**Trigger factor (tig), Vibrio cholerae**

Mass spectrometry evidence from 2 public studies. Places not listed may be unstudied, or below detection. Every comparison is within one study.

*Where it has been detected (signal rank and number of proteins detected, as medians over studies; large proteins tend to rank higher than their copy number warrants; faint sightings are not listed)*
  cultured cells  rank 31 of 2200 (1 study)

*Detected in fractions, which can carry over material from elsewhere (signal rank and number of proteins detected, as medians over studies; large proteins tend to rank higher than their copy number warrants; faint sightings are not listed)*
  cultured cells, membranes  rank 420 of 1700 (1 study)

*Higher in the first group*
  luxO and hapR double knockout vs luxO knockout — Vibrio cholerae cells — 1.4× (n=4)

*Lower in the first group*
  rpoN knockout vs wild type — Vibrio cholerae cells — 1.5× (n=4)
  luxO knockout vs wild type — Vibrio cholerae cells — 1.4× (n=4)